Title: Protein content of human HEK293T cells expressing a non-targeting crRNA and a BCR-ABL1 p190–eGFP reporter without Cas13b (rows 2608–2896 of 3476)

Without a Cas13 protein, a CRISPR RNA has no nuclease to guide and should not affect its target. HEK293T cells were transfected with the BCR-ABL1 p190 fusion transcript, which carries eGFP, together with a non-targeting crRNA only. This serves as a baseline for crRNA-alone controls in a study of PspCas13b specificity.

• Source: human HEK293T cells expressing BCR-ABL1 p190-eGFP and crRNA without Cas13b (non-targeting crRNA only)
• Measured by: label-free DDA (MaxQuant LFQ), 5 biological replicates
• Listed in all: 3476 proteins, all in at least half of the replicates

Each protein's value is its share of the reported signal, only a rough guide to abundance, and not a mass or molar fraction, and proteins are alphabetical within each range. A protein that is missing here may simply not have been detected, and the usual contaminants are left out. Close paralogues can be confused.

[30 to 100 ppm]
ACTR10 (Actin-related protein 10); ADNP (Activity-dependent neuroprotector homeobox protein); ADPRS (ADP-ribosylhydrolase ARH3); ALG8 (Dolichyl pyrophosphate Glc1Man9GlcNAc2 alpha-1,3-glucosyltransferase); ARRB2 (Beta-arrestin-2); ATP6V0A1 (V-type proton ATPase 116 kDa subunit a 1); ATP6V1C1 (V-type proton ATPase subunit C 1); BANF1 (Barrier-to-autointegration factor); CAST (Calpastatin); CCDC97 (Coiled-coil domain-containing protein 97); CCNT1 (Cyclin-T1); CDC16 (Cell division cycle protein 16 homolog); CDC45 (Cell division control protein 45 homolog).
CHMP2A (Charged multivesicular body protein 2a); CLCC1 (Chloride channel CLIC-like protein 1); CNOT11 (CCR4-NOT transcription complex subunit 11); CNOT2 (CCR4-NOT transcription complex subunit 2); COMMD2 (COMM domain-containing protein 2); CUTC (Copper homeostasis protein cutC homolog); DECR1 (2,4-dienoyl-CoA reductase [(3E)-enoyl-CoA-producing], mitochondrial); DHPS (Deoxyhypusine synthase); DYNLT1 (Dynein light chain Tctex-type 1); EIF2B3 (Translation initiation factor eIF2B subunit gamma); EIF4E2 (Eukaryotic translation initiation factor 4E type 2); EPS15L1 (Epidermal growth factor receptor substrate 15-like 1); ERGIC2 (Endoplasmic reticulum-Golgi intermediate compartment protein 2).
FAM3C (Protein FAM3C); FSAF1 (40S small subunit processome assembly factor 1); GBA1 (Lysosomal acid glucosylceramidase); GBF1 (Golgi-specific brefeldin A-resistance guanine nucleotide exchange factor 1); GCAT (2-amino-3-ketobutyrate coenzyme A ligase, mitochondrial); GCDH (Glutaryl-CoA dehydrogenase, mitochondrial); GHITM (Growth hormone-inducible transmembrane protein); GPT2 (Alanine aminotransferase 2); GTF2E2 (Transcription initiation factor IIE subunit beta); HACL1 (2-hydroxyacyl-CoA lyase 1); IRF2BP1 (Interferon regulatory factor 2-binding protein 1); LAMTOR4 (Ragulator complex protein LAMTOR4); LTV1 (Protein LTV1 homolog).
MEAK7 (MTOR-associated protein MEAK7); MECR (Enoyl-[acyl-carrier-protein] reductase, mitochondrial); MED20 (Mediator of RNA polymerase II transcription subunit 20); MEPCE (7SK snRNA methylphosphate capping enzyme); MNAT1 (CDK-activating kinase assembly factor MAT1); MRM3 (rRNA methyltransferase 3, mitochondrial); MRPL1 (Large ribosomal subunit protein uL1m); MRPL20 (Large ribosomal subunit protein bL20m); MRPL53 (Large ribosomal subunit protein mL53); MRPS18A (Large ribosomal subunit protein mL66); MRPS6 (Small ribosomal subunit protein bS6m); MTARC1 (Mitochondrial amidoxime-reducing component 1); MVK (Mevalonate kinase).
NCDN (Neurochondrin); NDRG1 (Protein NDRG1); NDUFS7 (NADH dehydrogenase [ubiquinone] iron-sulfur protein 7, mitochondrial); NELFA (Negative elongation factor A); NXN (Nucleoredoxin); P4HA2 (Prolyl 4-hydroxylase subunit alpha-2); PANK4 (4'-phosphopantetheine phosphatase); PCID2 (PCI domain-containing protein 2); PI4K2A (Phosphatidylinositol 4-kinase type 2-alpha); PI4KB (Phosphatidylinositol 4-kinase beta); POLR1A (DNA-directed RNA polymerase I subunit RPA1); POLR1B (DNA-directed RNA polymerase I subunit RPA2); POLR1G (DNA-directed RNA polymerase I subunit RPA34).
PPIE (Peptidyl-prolyl cis-trans isomerase E); PPM1B (Protein phosphatase 1B); PPP2R5D (Serine/threonine-protein phosphatase 2A 56 kDa regulatory subunit delta isoform); PRKAB1 (5'-AMP-activated protein kinase subunit beta-1); PRKACB (cAMP-dependent protein kinase catalytic subunit beta); PRORP (Mitochondrial ribonuclease P catalytic subunit); RAB18 (Ras-related protein Rab-18); RACGAP1 (Rac GTPase-activating protein 1); RCN2 (Reticulocalbin-2); REPS1 (RalBP1-associated Eps domain-containing protein 1); RHOT2 (Mitochondrial Rho GTPase 2); RLIG1 (RNA ligase 1); RNASET2 (Ribonuclease T2).
RNF20 (E3 ubiquitin-protein ligase BRE1A); RPRD2 (Regulation of nuclear pre-mRNA domain-containing protein 2); SALL2 (Sal-like protein 2); SCLY (Selenocysteine lyase); SDCBP (Syntenin-1); SEC24B (Protein transport protein Sec24B); SETD3 (Actin-histidine N-methyltransferase); SLC4A1AP (Kanadaptin); SLC7A6 (Y+L amino acid transporter 2); SLX9 (Ribosome biogenesis protein SLX9 homolog); SMYD5 (Protein-lysine N-trimethyltransferase SMYD5); SNX1 (Sorting nexin-1); SNX9 (Sorting nexin-9).
SPAG9 (C-Jun-amino-terminal kinase-interacting protein 4); SQLE (Squalene monooxygenase); TEX264 (Testis-expressed protein 264); TIMMDC1 (Complex I assembly factor TIMMDC1, mitochondrial); TJP1 (Tight junction protein 1); TRIM33 (E3 ubiquitin-protein ligase TRIM33); TRMT6 (tRNA (adenine(58)-N(1))-methyltransferase non-catalytic subunit TRM6); TRMT61A (tRNA (adenine(58)-N(1))-methyltransferase catalytic subunit TRMT61A); TUBGCP2 (Gamma-tubulin complex component 2); UBE3C (Ubiquitin-protein ligase E3C); UBE4A (Ubiquitin conjugation factor E4 A); UCHL3 (Ubiquitin carboxyl-terminal hydrolase isozyme L3); VIRMA (Protein virilizer homolog).
VPS25 (Vacuolar protein-sorting-associated protein 25); YTHDF3 (YTH domain-containing family protein 3); ZC3H11A (Zinc finger CCCH domain-containing protein 11A); ZNF281 (Zinc finger protein 281).

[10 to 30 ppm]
ABCB10 (ATP-binding cassette sub-family B member 10, mitochondrial); ABCC1 (Multidrug resistance-associated protein 1); ACOT9 (Acyl-coenzyme A thioesterase 9, mitochondrial); AFG2A (ATPase family gene 2 protein homolog A); AKAP1 (A-kinase anchor protein 1, mitochondrial); AKAP12 (A-kinase anchor protein 12); AKAP8 (A-kinase anchor protein 8); ANKLE2 (Ankyrin repeat and LEM domain-containing protein 2); AP3S1 (AP-3 complex subunit sigma-1).
ARHGEF2 (Rho guanine nucleotide exchange factor 2); ARID1A (AT-rich interactive domain-containing protein 1A); ARIH1 (E3 ubiquitin-protein ligase ARIH1); ATL2 (Atlastin-2); ATOX1 (Copper transport protein ATOX1); ATP6AP2 (Renin receptor); BAIAP2L1 (BAR/IMD domain-containing adapter protein 2-like 1); BUD23 (18S rRNA (guanine-N(7))-methyltransferase); CAMK1 (Calcium/calmodulin-dependent protein kinase type 1).
CASP3 (Caspase-3); CD151 (CD151 antigen); CDC23 (Cell division cycle protein 23 homolog); CDK12 (Cyclin-dependent kinase 12); CHAF1A (Chromatin assembly factor 1 subunit A); CLASP1 (CLIP-associating protein 1); CNOT3 (CCR4-NOT transcription complex subunit 3); CXADR (Coxsackievirus and adenovirus receptor); DCTPP1 (dCTP pyrophosphatase 1).
DHRS4 (Dehydrogenase/reductase SDR family member 4); DHTKD1 (2-oxoadipate dehydrogenase complex component E1); DLGAP5 (Disks large-associated protein 5); DYNC1LI2 (Cytoplasmic dynein 1 light intermediate chain 2); EARS2 (Nondiscriminating glutamyl-tRNA synthetase EARS2, mitochondrial); ECD (Protein ecdysoneless homolog); ECHDC1 (Ethylmalonyl-CoA decarboxylase); ECSIT (Evolutionarily conserved signaling intermediate in Toll pathway, mitochondrial); ERCC6L (DNA excision repair protein ERCC-6-like).
EXOC1 (Exocyst complex component 1); EXOC4 (Exocyst complex component 4); EXOC7 (Exocyst complex component 7); EXOC8 (Exocyst complex component 8); EYA3 (Protein phosphatase EYA3); FBXO7 (F-box only protein 7); FDXR (NADPH:adrenodoxin oxidoreductase, mitochondrial); FRA10AC1 (Protein FRA10AC1); GABPA (GA-binding protein alpha chain).
GCA (Grancalcin); GGA1 (ADP-ribosylation factor-binding protein GGA1); GGA2 (ADP-ribosylation factor-binding protein GGA2); GGPS1 (Geranylgeranyl pyrophosphate synthase); GINS1 (DNA replication complex GINS protein PSF1); GLG1 (Golgi apparatus protein 1); GNA11 (Guanine nucleotide-binding protein subunit alpha-11); GNAI1 (Guanine nucleotide-binding protein G(i) subunit alpha-1); GNB1L (Guanine nucleotide-binding protein subunit beta-like protein 1).
GNE (Bifunctional UDP-N-acetylglucosamine 2-epimerase/N-acetylmannosamine kinase); GOLPH3 (Golgi phosphoprotein 3); HERC4 (Probable E3 ubiquitin-protein ligase HERC4); HEXA (Beta-hexosaminidase subunit alpha); HS2ST1 (Heparan sulfate 2-O-sulfotransferase 1); INA (Alpha-internexin); INTS14 (Integrator complex subunit 14); IWS1 (Protein IWS1 homolog); KIF22 (Kinesin-like protein KIF22).
LAMTOR2 (Ragulator complex protein LAMTOR2); LCLAT1 (Lysocardiolipin acyltransferase 1); LGALSL (Galectin-related protein); LIMS1/LIMS2 (LIM and senescent cell antigen-like-containing domain protein 1); LUC7L (Putative RNA-binding protein Luc7-like 1); MAPKAPK3 (MAP kinase-activated protein kinase 3); MAVS (Mitochondrial antiviral-signaling protein); MCAT (Malonyl-CoA-acyl carrier protein transacylase, mitochondrial); MCRIP1 (Mapk-regulated corepressor-interacting protein 1).
MEMO1 (Protein MEMO1); MEN1 (Menin); MKRN2 (E3 ubiquitin-protein ligase makorin-2); MOCS2 (Molybdopterin synthase catalytic subunit); MPHOSPH6 (M-phase phosphoprotein 6); MRPL22 (Large ribosomal subunit protein uL22m); MRPL41 (Large ribosomal subunit protein mL41); MRPL49 (Large ribosomal subunit protein mL49); MSI2 (RNA-binding protein Musashi homolog 2).
MT-ND5 (NADH-ubiquinone oxidoreductase chain 5); MT2A/MT1M/MT1X/… (Metallothionein-2); MYEF2 (Myelin expression factor 2); NCAPG2 (Condensin-2 complex subunit G2); NDUFS5 (NADH dehydrogenase [ubiquinone] iron-sulfur protein 5); NGDN (Neuroguidin); NISCH (Nischarin); NIT1 (Deaminated glutathione amidase); NKAP (NF-kappa-B-activating protein).
NLE1 (Notchless protein homolog 1); NME3 (Nucleoside diphosphate kinase 3); NQO2 (Ribosyldihydronicotinamide dehydrogenase [quinone]); NT5C2 (Cytosolic purine 5'-nucleotidase); NUDT15 (Nucleotide triphosphate diphosphatase NUDT15); ODR4 (Protein odr-4 homolog); OSBPL11 (Oxysterol-binding protein-related protein 11); OSBPL9 (Oxysterol-binding protein-related protein 9); PAAF1 (Proteasomal ATPase-associated factor 1).
PACSIN3 (Protein kinase C and casein kinase substrate in neurons protein 3); PDK3 ([Pyruvate dehydrogenase (acetyl-transferring)] kinase isozyme 3, mitochondrial); PDLIM7 (PDZ and LIM domain protein 7); PIGK (GPI-anchor transamidase); PIK3C2A (Phosphatidylinositol 4-phosphate 3-kinase C2 domain-containing subunit alpha); PKN1 (Serine/threonine-protein kinase N1); PLD3 (5'-3' exonuclease PLD3); PLK1 (Serine/threonine-protein kinase PLK1); POLD3 (DNA polymerase delta subunit 3).
POLR2L (DNA-directed RNA polymerases I, II, and III subunit RPABC5); POLR3C (DNA-directed RNA polymerase III subunit RPC3); POLRMT (DNA-directed RNA polymerase, mitochondrial); POU2F1 (POU domain, class 2, transcription factor 1); PPP1R2B/PPP1R2 (Protein phosphatase inhibitor 2 family member B); PPP3CA/PPP3CB (Protein phosphatase 3 catalytic subunit alpha); PPWD1 (Peptidylprolyl isomerase domain and WD repeat-containing protein 1); PSME3IP1 (PSME3-interacting protein); PSME4 (Proteasome activator complex subunit 4).
PTBP2 (Polypyrimidine tract-binding protein 2); PTK7 (Inactive tyrosine-protein kinase 7); PTPRF (Receptor-type tyrosine-protein phosphatase F); QPCTL (Glutaminyl-peptide cyclotransferase-like protein); RAB5B (Ras-related protein Rab-5B); RAB9A (Ras-related protein Rab-9A); RETREG3 (Reticulophagy regulator 3); RFC1 (Replication factor C subunit 1); RIOK1 (Serine/threonine-protein kinase RIO1).
RNF138 (E3 ubiquitin-protein ligase RNF138); RNF40 (E3 ubiquitin-protein ligase BRE1B); ROCK1 (Rho-associated protein kinase 1); RPS6KA1 (Ribosomal protein S6 kinase alpha-1); RRAGA/RRAGB (Ras-related GTP-binding protein A); SARS2 (Serine--tRNA ligase, mitochondrial); SENP3 (Sentrin-specific protease 3); SERPINB1 (Leukocyte elastase inhibitor); SH3BGRL (Adapter SH3BGRL).
SMAD1/SMAD5 (Mothers against decapentaplegic homolog 1); SMARCA1 (SWI/SNF-related matrix-associated actin-dependent regulator of chromatin subfamily A member 1); SMARCC2 (SWI/SNF complex subunit SMARCC2); SMCHD1 (Structural maintenance of chromosomes flexible hinge domain-containing protein 1); SPC25 (Kinetochore protein Spc25); SPTLC2 (Serine palmitoyltransferase 2); SQSTM1 (Sequestosome-1); STAT3 (Signal transducer and activator of transcription 3); STRN4 (Striatin-4).
SURF6 (Surfeit locus protein 6); TAMM41 (Phosphatidate cytidylyltransferase, mitochondrial); TDP2 (Tyrosyl-DNA phosphodiesterase 2); TES (Testin); THOC1 (THO complex subunit 1); TIMM29 (Mitochondrial import inner membrane translocase subunit Tim29); TLE3 (Transducin-like enhancer protein 3); TLK2 (Serine/threonine-protein kinase tousled-like 2); TMEM38B (Trimeric intracellular cation channel type B).
TP53BP1 (TP53-binding protein 1); TRAPPC4 (Trafficking protein particle complex subunit 4); TRIM25 (E3 ubiquitin/ISG15 ligase TRIM25); TRMT5 (tRNA (guanine(37)-N(1))-methyltransferase); TRRAP (Transformation/transcription domain-associated protein); TXLNG (Gamma-taxilin); TXNRD2 (Thioredoxin reductase 2, mitochondrial); UBFD1 (Ubiquitin domain-containing protein UBFD1); UBQLN2 (Ubiquilin-2).
UBR5 (E3 ubiquitin-protein ligase UBR5); UBR7 (Putative E3 ubiquitin-protein ligase UBR7); UBXN4 (UBX domain-containing protein 4); UNC119B (Protein unc-119 homolog B); URB1 (Nucleolar pre-ribosomal-associated protein 1); VAC14 (Protein VAC14 homolog); VPS26C (Vacuolar protein sorting-associated protein 26C); WAPL (Wings apart-like protein homolog); WARS2 (Tryptophan--tRNA ligase, mitochondrial).
WIZ (Protein Wiz); WRAP53 (Telomerase Cajal body protein 1); WRNIP1 (ATPase WRNIP1); XAB2 (Pre-mRNA-splicing factor SYF1); YTHDC2 (3'-5' RNA helicase YTHDC2); YTHDF1 (YTH domain-containing family protein 1); ZFPL1 (Zinc finger protein-like 1); ZFR (Zinc finger RNA-binding protein); ZNF280C (Zinc finger protein 280C).
ZNF598 (E3 ubiquitin-protein ligase ZNF598).